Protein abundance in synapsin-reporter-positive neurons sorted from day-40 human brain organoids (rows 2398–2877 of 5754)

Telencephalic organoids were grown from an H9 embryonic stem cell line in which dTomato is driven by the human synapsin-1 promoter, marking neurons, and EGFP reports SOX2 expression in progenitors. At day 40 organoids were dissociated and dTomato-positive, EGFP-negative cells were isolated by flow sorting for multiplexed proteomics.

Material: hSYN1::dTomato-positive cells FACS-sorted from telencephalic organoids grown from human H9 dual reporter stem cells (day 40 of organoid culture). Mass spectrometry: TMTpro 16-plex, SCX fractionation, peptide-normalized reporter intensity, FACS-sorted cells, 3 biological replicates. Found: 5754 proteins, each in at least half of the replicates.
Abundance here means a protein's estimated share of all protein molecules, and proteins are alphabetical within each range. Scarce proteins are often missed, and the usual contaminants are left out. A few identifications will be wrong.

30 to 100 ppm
AP2-associated protein kinase 1 (AAK1); Alpha-aminoadipic semialdehyde synthase, mitochondrial (AASS); ATP-binding cassette sub-family D member 3 (ABCD3); ATP-binding cassette sub-family F member 2 (ABCF2); Abl interactor 1 (ABI1); BRISC complex subunit Abraxas 2 (ABRAXAS2); Isobutyryl-CoA dehydrogenase, mitochondrial (ACAD8); Short/branched chain specific acyl-CoA dehydrogenase, mitochondrial (ACADSB); Very long-chain specific acyl-CoA dehydrogenase, mitochondrial (ACADVL); Actin-related protein 3B (ACTR3B); Acylphosphatase-2 (ACYP2); Acireductone dioxygenase (ADI1); N(4)-(beta-N-acetylglucosaminyl)-L-asparaginase (AGA); Arf-GAP with GTPase, ANK repeat and PH domain-containing protein 3 (AGAP3); Protein argonaute-2 (AGO2); Alkyldihydroxyacetonephosphate synthase, peroxisomal (AGPS); Axin interactor, dorsalization-associated protein (AIDA); Adenylate kinase 4, mitochondrial (AK4); A-kinase anchor protein 17A (AKAP17A); A-kinase anchor protein 9 (AKAP9); RAC-gamma serine/threonine-protein kinase (AKT3); Annexin A2 (ANXA2); AP-3 complex subunit beta-2 (AP3B2); Cotranscriptional regulator ARB2A (ARB2A); AT-rich interactive domain-containing protein 2 (ARID2); ADP-ribosylation factor-like protein 1 (ARL1); ARL14 effector protein (ARL14EP); ADP-ribosylation factor-like protein 6 (ARL6).
Beta-arrestin-2 (ARRB2); ATPase family AAA domain-containing protein 3A (ATAD3A); Cyclic AMP-dependent transcription factor ATF-2 (ATF2); Endoplasmic reticulum transmembrane helix translocase (ATP13A1); Probable phospholipid-transporting ATPase IIA (ATP9A); Ataxin-2 (ATXN2); BAG family molecular chaperone regulator 1 (BAG1); Large proline-rich protein BAG6 (BAG6); BAR/IMD domain-containing adapter protein 2 (BAIAP2); B-cell receptor-associated protein 29 (BCAP29); Branched-chain-amino-acid aminotransferase, cytosolic (BCAT1); B-cell lymphoma/leukemia 10 (BCL10); Mitochondrial chaperone BCS1 (BCS1L); BLOC-1-related complex subunit 5 (BORCS5); Bromodomain-containing protein 1 (BRD1); Bromodomain-containing protein 7 (BRD7); Breast cancer metastasis-suppressor 1-like protein (BRMS1L); UPF0696 protein C11orf68 (C11orf68); Uncharacterized protein C1orf122 (C1orf122); UPF0690 protein C1orf52 (C1orf52); UPF0598 protein C8orf82 (C8orf82); Caspase activity and apoptosis inhibitor 1 (CAAP1); Multifunctional protein CAD (CAD); Calcium-dependent secretion activator 1 (CADPS); Calcium/calmodulin-dependent protein kinase type 1D (CAMK1D); Calcium/calmodulin-dependent protein kinase type II subunit gamma (CAMK2G); Calcium/calmodulin-dependent protein kinase type IV (CAMK4); Macrophage-capping protein (CAPG).
Calpain-2 catalytic subunit (CAPN2); Probable cysteine--tRNA ligase, mitochondrial (CARS2); Catalase (CAT); Carbonyl reductase [NADPH] 1 (CBR1); E3 SUMO-protein ligase CBX4 (CBX4); Coiled-coil domain-containing protein 137 (CCDC137); Coiled-coil domain-containing protein 50 (CCDC50); Coiled-coil domain-containing protein 91 (CCDC91); Coiled-coil domain-containing protein 93 (CCDC93); Vacuolar fusion protein CCZ1 homolog (CCZ1); Leukocyte surface antigen CD47 (CD47); Cell division cycle protein 16 homolog (CDC16); Serine/threonine-protein kinase MRCK beta (CDC42BPB); Cyclin-dependent kinase 1 (CDK1); Cyclin-dependent kinase 2 (CDK2); CUGBP Elav-like family member 4 (CELF4); Major centromere autoantigen B (CENPB); Centrosomal protein of 41 kDa (CEP41); Chitinase domain-containing protein 1 (CHID1); Charged multivesicular body protein 3 (CHMP3); Charged multivesicular body protein 7 (CHMP7); Protein Churchill (CHURC1); Chloride channel CLIC-like protein 1 (CLCC1); Mitochondrial disaggregase (CLPB); ATP-dependent Clp protease proteolytic subunit, mitochondrial (CLPP); ATP-dependent clpX-like chaperone, mitochondrial (CLPX); Protein CMSS1 (CMSS1); Protein canopy homolog 3 (CNPY3).
Bifunctional coenzyme A synthase (COASY); Coilin (COIL); Procollagen galactosyltransferase 1 (COLGALT1); COMM domain-containing protein 1 (COMMD1); COMM domain-containing protein 4 (COMMD4); Oxygen-dependent coproporphyrinogen-III oxidase, mitochondrial (CPOX); Cleavage stimulation factor subunit 2 (CSTF2); Cystathionine gamma-lyase (CTH); CTTNBP2 N-terminal-like protein (CTTNBP2NL); CXXC-type zinc finger protein 1 (CXXC1); Cytoglobin (CYGB); Lanosterol 14-alpha demethylase (CYP51A1); Dachshund homolog 1 (DACH1); DDB1- and CUL4-associated factor 1 (DCAF1); DDB1- and CUL4-associated factor 13 (DCAF13); DDB1- and CUL4-associated factor 16 (DCAF16); DDRGK domain-containing protein 1 (DDRGK1); Derlin-1 (DERL1); 2-oxoadipate dehydrogenase complex component E1 (DHTKD1); Pre-mRNA-splicing factor ATP-dependent RNA helicase DHX16 (DHX16); ATP-dependent DNA/RNA helicase DHX36 (DHX36); Protein diaphanous homolog 1 (DIAPH1); Death-inducer obliterator 1 (DIDO1); Dynein axonemal assembly factor 10 (DNAAF10); DnaJ homolog subfamily B member 5 (DNAJB5); DnaJ homolog subfamily C member 3 (DNAJC3); Auxilin (DNAJC6); Dynamin-2 (DNM2).
DNA (cytosine-5)-methyltransferase 3A (DNMT3A); Dipeptidyl peptidase 2 (DPP7); Selenocysteine-specific elongation factor (EEFSEC); Histone-lysine N-methyltransferase EHMT1 (EHMT1); Probable RNA-binding protein EIF1AD (EIF1AD); Eukaryotic translation initiation factor 4E-binding protein 2 (EIF4EBP2); Zinc phosphodiesterase ELAC protein 2 (ELAC2); ELMO domain-containing protein 2 (ELMOD2); Elongin-A (ELOA); Elongator complex protein 2 (ELP2); ER membrane protein complex subunit 3 (EMC3); ER membrane protein complex subunit 4 (EMC4); Echinoderm microtubule-associated protein-like 4 (EML4); Homeobox protein EMX1 (EMX1); Endoplasmic reticulum-Golgi intermediate compartment protein 3 (ERGIC3); ERI1 exoribonuclease 3 (ERI3); Exocyst complex component 2 (EXOC2); Exocyst complex component 3 (EXOC3); Exocyst complex component 4 (EXOC4); Exocyst complex component 5 (EXOC5); Exosome complex component 10 (EXOSC10); Exosome complex component RRP40 (EXOSC3); Protein FAM114A2 (FAM114A2); Protein FAM177A1 (FAM177A1); Protein FAM50A (FAM50A); Peptidyl-prolyl cis-trans isomerase FKBP10 (FKBP10); Formin-binding protein 4 (FNBP4); Forkhead box protein G1 (FOXG1).
Forkhead box protein K1 (FOXK1); Forkhead box protein K2 (FOXK2); FAD-dependent oxidoreductase domain-containing protein 1 (FOXRED1); FUN14 domain-containing protein 2 (FUNDC2); GA-binding protein subunit beta-1 (GABPB1); N-acetylgalactosamine-6-sulfatase (GALNS); Glycine amidinotransferase, mitochondrial (GATM); Stalled ribosome sensor GCN1 (GCN1); PDZ domain-containing protein GIPC1 (GIPC1); ARF GTPase-activating protein GIT1 (GIT1); Glycerol kinase (GK); Glutaminase kidney isoform, mitochondrial (GLS); GDP-mannose 4,6 dehydratase (GMDS); GMP reductase 2 (GMPR2); Guanine nucleotide-binding protein subunit alpha-11 (GNA11); Guanine nucleotide-binding protein subunit alpha-13 (GNA13); Guanine nucleotide-binding protein G(i) subunit alpha-1 (GNAI1); Guanine nucleotide-binding protein G(I)/G(S)/G(T) subunit beta-2 (GNB2); Guanine nucleotide-binding protein G(I)/G(S)/G(O) subunit gamma-5 (GNG5); Protein GOLM2 (GOLM2); Golgi SNAP receptor complex member 1 (GOSR1); GPALPP motifs-containing protein 1 (GPALPP1); G patch domain-containing protein 8 (GPATCH8); Glypican-4 (GPC4); G-patch domain and KOW motifs-containing protein (GPKOW); G protein pathway suppressor 2 (GPS2); G-rich sequence factor 1 (GRSF1); General transcription factor IIE subunit 1 (GTF2E1).
General transcription factor 3C polypeptide 1 (GTF3C1); General transcription factor 3C polypeptide 5 (GTF3C5); Protein deacetylase HDAC6 (HDAC6); 5'-deoxynucleotidase HDDC2 (HDDC2); Haloacid dehalogenase-like hydrolase domain-containing protein 3 (HDHD3); Haloacid dehalogenase-like hydrolase domain-containing 5 (HDHD5); Heme-binding protein 1 (HEBP1); Adenosine 5'-monophosphoramidase HINT2 (HINT2); Huntingtin-interacting protein 1 (HIP1); Huntingtin-interacting protein 1-related protein (HIP1R); HIRA-interacting protein 3 (HIRIP3); Hydroxymethylglutaryl-CoA lyase, mitochondrial (HMGCL); HCLS1-binding protein 3 (HS1BP3); 3-keto-steroid reductase/17-beta-hydroxysteroid dehydrogenase 7 (HSD17B7); Isocitrate dehydrogenase [NAD] subunit gamma, mitochondrial (IDH3G); Insulin-like growth factor-binding protein 2 (IGFBP2); Insulin-like growth factor-binding protein-like 1 (IGFBPL1); 2-hydroxyacyl-CoA lyase 2 (ILVBL); Inositol polyphosphate-4-phosphatase type I A (INPP4A); Iron-sulfur cluster assembly 1 homolog, mitochondrial (ISCA1); T-cell immunomodulatory protein (ITFG1); Integrin beta-1 (ITGB1); Intersectin-1 (ITSN1); Protein IWS1 homolog (IWS1); BTB/POZ domain-containing protein KCTD15 (KCTD15); Lysine-specific demethylase 3B (KDM3B); Kinesin-like protein KIF3A (KIF3A); DNA/RNA-binding protein KIN17 (KIN).
Kinesin light chain 4 (KLC4); Importin subunit alpha-5 (KPNA1); GTPase KRas (KRAS); Serine beta-lactamase-like protein LACTB, mitochondrial (LACTB); Ribosomal biogenesis protein LAS1L (LAS1L); Lysocardiolipin acyltransferase 1 (LCLAT1); Galectin-3 (LGALS3); Protein lin-28 homolog A (LIN28A); Lysosomal acid lipase/cholesteryl ester hydrolase (LIPA); Lethal(2) giant larvae protein homolog 1 (LLGL1); VIP36-like protein (LMAN2L); Leucine-rich repeat-containing protein 57 (LRRC57); Leucine zipper transcription factor-like protein 1 (LZTFL1); Cation-dependent mannose-6-phosphate receptor (M6PR); Microtubule-actin cross-linking factor 1, isoforms 1/2/3/4/5 (MACF1); Melanoma-associated antigen D4 (MAGED4); Protein MANBAL (MANBAL); Mitogen-activated protein kinase 8 (MAPK8); MAP/microtubule affinity-regulating kinase 3 (MARK3); Methyl-CpG-binding domain protein 1 (MBD1); Membrane-bound acylglycerophosphatidylinositol O-acyltransferase MBOAT7 (MBOAT7); Methylcrotonoyl-CoA carboxylase subunit alpha, mitochondrial (MCCC1); Midkine (MDK); Mediator of RNA polymerase II transcription subunit 18 (MED18); Mediator of RNA polymerase II transcription subunit 30 (MED30); Menin (MEN1); Mesoderm-specific transcript homolog protein (MEST); N(6)-adenosine-methyltransferase non-catalytic subunit METTL14 (METTL14).
N(6)-adenosine-methyltransferase catalytic subunit METTL3 (METTL3); RNA-binding protein MEX3A (MEX3A); Mitochondrial fission factor (MFF); Mitofusin-2 (MFN2); Uroporphyrinogen-III synthase (Mgu); Transport and Golgi organization protein 1 homolog (MIA3); Ubiquitin carboxyl-terminal hydrolase MINDY-3 (MINDY3); Multiple inositol polyphosphate phosphatase 1 (MINPP1); Myeloid leukemia factor 2 (MLF2); Corrinoid adenosyltransferase MMAB (MMAB); Mortality factor 4-like protein 1 (MORF4L1); DNA-3-methyladenine glycosylase (MPG); U3 small nucleolar ribonucleoprotein protein MPP10 (MPHOSPH10); Metallophosphoesterase MPPED2 (MPPED2); MRG/MORF4L-binding protein (MRGBP); Large ribosomal subunit protein bL17m (MRPL17); Large ribosomal subunit protein mL39 (MRPL39); Large ribosomal subunit protein mL46 (MRPL46); Large ribosomal subunit protein mL48 (MRPL48); Small ribosomal subunit protein bS16m (MRPS16); Small ribosomal subunit protein mS40 (MRPS18B); Small ribosomal subunit protein bS1m (MRPS28); Small ribosomal subunit protein mS31 (MRPS31); Small ribosomal subunit protein mS35 (MRPS35); Small ribosomal subunit protein uS5m (MRPS5); Small ribosomal subunit protein uS9m (MRPS9); Mitochondrial carrier homolog 1 (MTCH1); Mitochondrial fission regulator 1-like (MTFR1L).
Phosphatidylinositol-3-phosphate phosphatase MTMR1 (MTMR1); Metaxin-1 (MTX1); Myb-binding protein 1A (MYBBP1A); Mitotic-spindle organizing protein 2B (MZT2B); N-alpha-acetyltransferase 35, NatC auxiliary subunit (NAA35); RNA cytidine acetyltransferase (NAT10); Neurobeachin (NBEA); Nuclear cap-binding protein subunit 3 (NCBP3); Neurochondrin (NCDN); SH2/SH3 adapter protein NCK1 (NCK1); BOS complex subunit NCLN (NCLN); Neuronal calcium sensor 1 (NCS1); Complex I intermediate-associated protein 30, mitochondrial (NDUFAF1); Negative elongation factor C/D (NELFCD); Nuclear factor 1 A-type (NFIA); Nipped-B-like protein (NIPBL); NF-kappa-B-repressing factor (NKRF); Nucleoside diphosphate kinase 3 (NME3); Nucleoplasmin-3 (NPM3); Nuclear receptor subfamily 2 group C member 2 (NR2C2); Nuclear respiratory factor 1 (NRF1); Nurim (NRM); Neuronal vesicle trafficking-associated protein 2 (NSG2); 5'-nucleotidase domain-containing protein 2 (NT5DC2); N-terminal Xaa-Pro-Lys N-methyltransferase 1 (NTMT1); Cytosolic Fe-S cluster assembly factor NUBP1 (NUBP1); NudC domain-containing protein 3 (NUDCD3); ADP-ribose pyrophosphatase, mitochondrial (NUDT9).
Nuclear pore membrane glycoprotein 210 (NUP210); Nucleoporin Nup37 (NUP37); Nucleoporin p58/p45 (NUP58); Nuclear pore complex protein Nup85 (NUP85); NTF2-related export protein 1 (NXT1); tRNA N6-adenosine threonylcarbamoyltransferase (OSGEP); 4'-phosphopantetheine phosphatase (PANK4); Alpha-parvin (PARVA); Polycomb group RING finger protein 2 (PCGF2); Choline-phosphate cytidylyltransferase A (PCYT1A); Programmed cell death protein 4 (PDCD4); Phosducin-like protein (PDCL); Phosducin-like protein 3 (PDCL3); Glycerol-3-phosphate phosphatase (PGP); Phosphorylated adapter RNA export protein (PHAX); PHD finger protein 21A (PHF21A); PHD finger protein 23 (PHF23); Phytanoyl-CoA hydroxylase-interacting protein (PHYHIP); GPI-anchor transamidase (PIGK); GPI-anchor transamidase component PIGS (PIGS); Phosphatidylinositol 5-phosphate 4-kinase type-2 gamma (PIP4K2C); Type 1 phosphatidylinositol 4,5-bisphosphate 4-phosphatase (PIP4P1); 1-phosphatidylinositol 4,5-bisphosphate phosphodiesterase gamma-1 (PLCG1); Bifunctional polynucleotide phosphatase/kinase (PNKP); Protein O-glucosyltransferase 1 (POGLUT1); DNA polymerase epsilon subunit 4 (POLE4); DNA-directed RNA polymerases I and III subunit RPAC1 (POLR1C); Ribonuclease P protein subunit p20 (POP7).
Amidophosphoribosyltransferase (PPAT); Peptidyl-prolyl cis-trans isomerase E (PPIE); Peptidyl-prolyl cis-trans isomerase-like 4 (PPIL4); Protein phosphatase 1 regulatory subunit 12A (PPP1R12A); Protein phosphatase 1 regulatory subunit 17 (PPP1R17); Phostensin (PPP1R18); Serine/threonine-protein phosphatase 2B catalytic subunit beta isoform (PPP3CB); Serine/threonine-protein phosphatase 4 regulatory subunit 3A (PPP4R3A); Protein kinase C iota type (PRKCI); Pre-mRNA-splicing factor 18 (PRPF18); Phosphoribosyl pyrophosphate synthase-associated protein 1 (PRPSAP1); Protein PRRC2C (PRRC2C); Phosphoribosyltransferase domain-containing protein 1 (PRTFDC1); Exopolyphosphatase PRUNE1 (PRUNE1); Prostamide/prostaglandin F synthase (PRXL2B); Phosphoserine phosphatase (PSPH); Small ribosomal subunit protein mS39 (PTCD3); Prostaglandin reductase 1 (PTGR1); Tyrosine-protein phosphatase non-receptor type 23 (PTPN23); Peptidyl-tRNA hydrolase 2, mitochondrial (PTRH2); Paxillin (PXN); Pyrroline-5-carboxylate reductase 2 (PYCR2); Ras-related protein Rab-13 (RAB13); Ras-related protein Rab-23 (RAB23); Ras-related protein Rab-39B (RAB39B); Rab3 GTPase-activating protein catalytic subunit (RAB3GAP1); Rab3 GTPase-activating protein non-catalytic subunit (RAB3GAP2); Ras-related protein Rab-4A (RAB4A).
Ras-related protein Rab-8B (RAB8B); Geranylgeranyl transferase type-2 subunit alpha (RABGGTA); Ras-related protein Rap-1b (RAP1B); RNA-binding protein 15 (RBM15); Putative RNA-binding protein 15B (RBM15B); RNA-binding protein 27 (RBM27); RNA-binding protein 33 (RBM33); RNA-binding protein 5 (RBM5); RNA binding motif protein, X-linked-like-1 (RBMXL1); Rabenosyn-5 (RBSN); REST corepressor 3 (RCOR3); Retinol dehydrogenase 14 (RDH14); Reticulophagy regulator 2 (RETREG2); Replication factor C subunit 5 (RFC5); Riboflavin kinase (RFK); Rhomboid domain-containing protein 2 (RHBDD2); Chaperone Ric-8A (RIC8A); RAB7A-interacting MON1-CCZ1 complex subunit 1 (RIMOC1); E3 ubiquitin-protein ligase BRE1B (RNF40); Ribosomal protein uL24-like (RPL26L1); Ribonuclease P protein subunit p25 (RPP25); Ribosomal protein S6 kinase alpha-5 (RPS6KA5); Ras-related GTP-binding protein C (RRAGC); Ribonucleoside-diphosphate reductase large subunit (RRM1); Ribosomal RNA-processing protein 8 (RRP8); RWD domain-containing protein 4 (RWDD4); Sterile alpha motif domain-containing protein 1 (SAMD1); Histone deacetylase complex subunit SAP130 (SAP130).
Histone deacetylase complex subunit SAP30 (SAP30); Small COPII coat GTPase SAR1B (SAR1B); Splicing factor, arginine/serine-rich 19 (SCAF1); N-terminal kinase-like protein (SCYL1); SCY1-like protein 2 (SCYL2); Syntenin-1 (SDCBP); Protein transport protein Sec16A (SEC16A); Protein transport protein Sec23B (SEC23B); Methanethiol oxidase (SELENBP1); Septin-8 (SEPTIN8); Neuroserpin (SERPINI1); Actin-histidine N-methyltransferase (SETD3); Histone-lysine N-methyltransferase SETMAR (SETMAR); Endophilin-A1 (SH3GL2); Endophilin-B1 (SH3GLB1); SH3 and PX domain-containing protein 2B (SH3PXD2B); Mitochondrial dicarboxylate carrier (SLC25A10); Amino acid transporter heavy chain SLC3A2 (SLC3A2); Kanadaptin (SLC4A1AP); Structural maintenance of chromosomes protein 2 (SMC2); SNARE-associated protein Snapin (SNAPIN); Sorting nexin-4 (SNX4); Sortilin (SORT1); Transcription factor SOX-3 (SOX3); Cytospin-A (SPECC1L); SLIT-ROBO Rho GTPase-activating protein 3 (SRGAP3); Serine racemase (SRR); Microtubule nucleation factor SSNA1 (SSNA1).
Cohesin subunit SA-2 (STAG2); Serine/threonine-protein kinase 38 (STK38); Striatin-3 (STRN3); Syntaxin-6 (STX6); Succinate--CoA ligase [GDP-forming] subunit beta, mitochondrial (SUCLG2); SUN domain-containing protein 1 (SUN1); ATP-dependent RNA helicase SUPV3L1, mitochondrial (SUPV3L1); Surfeit locus protein 4 (SURF4); Polycomb protein SUZ12 (SUZ12); Symplekin (SYMPK); Synaptophysin (SYP); Deoxyribonuclease TATDN1 (TATDN1); Transducin beta-like protein 2 (TBL2); TRPM8 channel-associated factor 1 (TCAF1); Transcription elongation factor A protein-like 3 (TCEAL3); Transcription elongation factor A protein-like 5 (TCEAL5); Transcription factor 20 (TCF20); Ribosome quality control complex subunit TCF25 (TCF25); Trans-Golgi network integral membrane protein 2 (TGOLN2); THAP domain-containing protein 11 (THAP11); THO complex subunit 6 (THOC6); Mitochondrial import inner membrane translocase subunit Tim10 B (TIMM10B); Mitochondrial import inner membrane translocase subunit Tim23 (TIMM23); Triokinase/FMN cyclase (TKFC); Delta(14)-sterol reductase TM7SF2 (TM7SF2); Transmembrane emp24 domain-containing protein 1 (TMED1); Transmembrane protein 106B (TMEM106B); Mechanosensitive cation channel TMEM63B (TMEM63B).
Sigma intracellular receptor 2 (TMEM97); Thioredoxin-related transmembrane protein 2 (TMX2); Transportin-3 (TNPO3); Mitochondrial import receptor subunit TOM34 (TOMM34); Torsin-1A-interacting protein 1 (TOR1AIP1); Tumor protein D52 (TPD52); Tripeptidyl-peptidase 1 (TPP1); EKC/KEOPS complex subunit TPRKB (TPRKB); TRAF-type zinc finger domain-containing protein 1 (TRAFD1); Trafficking protein particle complex subunit 2-like protein (TRAPPC2L); Trafficking protein particle complex subunit 4 (TRAPPC4); Tripartite motif-containing protein 3 (TRIM3); E3 ubiquitin-protein ligase TRIM36 (TRIM36); Tripartite motif-containing protein 46 (TRIM46); tRNA (guanine(37)-N(1))-methyltransferase (TRMT5); tRNA (adenine(58)-N(1))-methyltransferase non-catalytic subunit TRM6 (TRMT6); Tetratricopeptide repeat protein 5 (TTC5); Tetratricopeptide repeat protein 9A (TTC9); Twinfilin-1 (TWF1); Twinfilin-2 (TWF2); Thymidylate synthase (TYMS); Ubiquitin conjugation factor E4 A (UBE4A); Ubiquilin-1 (UBQLN1); Putative E3 ubiquitin-protein ligase UBR7 (UBR7); Ufm1-specific protease 2 (UFSP2); RING finger protein unkempt homolog (UNK); Upstream stimulatory factor 2 (USF2); Ubiquitin carboxyl-terminal hydrolase 22 (USP22).
Ubiquitin carboxyl-terminal hydrolase 48 (USP48); Ubiquitin carboxyl-terminal hydrolase 9X (USP9X); Protein UXT (UXT); Vang-like protein 2 (VANGL2); Vezatin (VEZT); Vitamin K epoxide reductase complex subunit 1 (VKORC1); Vitamin K epoxide reductase complex subunit 1-like protein 1 (VKORC1L1); Vacuolar protein sorting-associated protein 33A (VPS33A); Vacuolar protein-sorting-associated protein 36 (VPS36); Vacuolar protein sorting-associated protein 4B (VPS4B); Visinin-like protein 1 (VSNL1); V-set and transmembrane domain-containing protein 2-like protein (VSTM2L); von Willebrand factor A domain-containing protein 5A (VWA5A); WW domain-containing adapter protein with coiled-coil (WAC); pre-mRNA 3' end processing protein WDR33 (WDR33); WD repeat domain phosphoinositide-interacting protein 3 (WDR45B); WD repeat-containing protein 48 (WDR48); WD repeat-containing protein 70 (WDR70); Exportin-T (XPOT); DNA repair protein XRCC4 (XRCC4); YTH domain-containing family protein 1 (YTHDF1); Zinc finger CCCH domain-containing protein 13 (ZC3H13); Zinc finger CCCH domain-containing protein 4 (ZC3H4); Zinc finger CCHC-type and RNA-binding motif-containing protein 1 (ZCRB1); Zinc finger MYM-type protein 3 (ZMYM3); Zinc finger MYM-type protein 4 (ZMYM4); Zinc finger protein 148 (ZNF148); Zinc finger protein 316 (ZNF316).
Zinc finger protein 358 (ZNF358); Zinc finger protein 618 (ZNF618); Zinc finger protein ZPR1 (ZPR1); Zinc finger and SCAN domain-containing protein 18 (ZSCAN18).